INTU (Protein inturned), Homo sapiens [Q9ULD6]

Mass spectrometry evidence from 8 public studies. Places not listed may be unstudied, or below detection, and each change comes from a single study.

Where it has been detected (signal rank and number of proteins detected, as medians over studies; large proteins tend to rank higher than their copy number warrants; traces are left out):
  blastocyst [rank 2700 of 5800 (1 study)]

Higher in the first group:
  human KOLF2.1J iPSCs differentiated into neurons in culture | day 3 of neuronal differentiation vs undifferentiated iPSCs | 4.7x (n=5)
  human KOLF2.1J iPSCs differentiated into neurons in culture | day 7 of neuronal differentiation vs undifferentiated iPSCs | 23x (n=5)
  human KOLF2.1J iPSCs differentiated into neurons in culture | day 10 of neuronal differentiation vs undifferentiated iPSCs | 8.4x (n=5)
  human KOLF2.1J iPSCs differentiated into neurons in culture | day 14 of neuronal differentiation vs undifferentiated iPSCs | 21x (n=5); this study has 2 more such comparisons
  early-stage non-small cell lung cancer tumours | large cell neuroendocrine carcinoma vs adenocarcinoma | 1.4x (n=10)

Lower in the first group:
  proliferative early-passage human IMR90 lung fibroblasts | DMAG-17 (3 days) vs untreated | quantified only in untreated (n=3)
  human hiPSC-derived Ngn2-induced neurons vs human hiPSCs | Ngn2-induced neurons (18 days) vs hiPSCs | 6.3x (n=2)
  H9 human embryonic stem cells differentiating into induced neurons by NGN2 induction | day 1 vs day 0 of neuronal differentiation | 1.6x (n=2)
  H9 human embryonic stem cells differentiating into induced neurons by NGN2 induction | day 2 vs day 0 of neuronal differentiation | 1.9x (n=2)
  H9 human embryonic stem cells differentiating into induced neurons by NGN2 induction | day 4 vs day 0 of neuronal differentiation | 1.3x (n=2)
  H9 human embryonic stem cells differentiating into induced neurons by NGN2 induction | day 6 vs day 0 of neuronal differentiation | 1.9x (n=2); this study has 3 more such comparisons

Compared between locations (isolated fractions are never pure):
  Homo sapiens skeletal muscle | type II vs type I fibers, before training | 3.1x higher (n=12)
  Homo sapiens skeletal muscle | type II vs type I fibers, before training | 3.3x higher (n=12)

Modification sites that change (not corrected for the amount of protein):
  S674 phosphorylation (Q9ULD6): human cardiac myocytes (HCM) in culture | 10% serum (10 min) vs untreated | 15x lower (n=4)